## Sus scrofa SEC61A2 – SEC61 translocon subunit alpha 2

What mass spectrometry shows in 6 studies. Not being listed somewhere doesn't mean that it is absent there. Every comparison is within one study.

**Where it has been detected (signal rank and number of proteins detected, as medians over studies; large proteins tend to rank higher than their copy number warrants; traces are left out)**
- heart left ventricle | rank 500 of 3500 (1 study)
- longissimus dorsi muscle | rank 1300 of 5100 (1 study)
- pituitary gland | rank 1700 of 6400 (1 study)
- granulosa cells | rank 1700 of 3700 (2 studies, 1400 to 2000)
- caudate nucleus | rank 3200 of 5100 (1 study)